# Mycobacterium tuberculosis dnaN Beta sliding clamp

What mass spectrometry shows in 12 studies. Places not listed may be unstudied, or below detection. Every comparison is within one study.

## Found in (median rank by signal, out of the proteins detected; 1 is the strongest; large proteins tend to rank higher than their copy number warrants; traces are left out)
  cultured cells | no. 260 of 2000 (11 studies, middle half 210 to 430)

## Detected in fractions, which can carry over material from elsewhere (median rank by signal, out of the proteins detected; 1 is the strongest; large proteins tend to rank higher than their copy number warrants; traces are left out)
  cultured cells, culture medium | no. 120 of 760 (2 studies, 100 to 130)

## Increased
  zinc-limited vs zinc-replete medium, in Mycobacterium tuberculosis H37Rv cultures in Sauton's medium: 2.1x (n=3)
  acid stress pH 4.5 vs pH 6.5, in culture filtrate of Mycobacterium tuberculosis clinical isolate S169 cultures: 3.8x (n=3)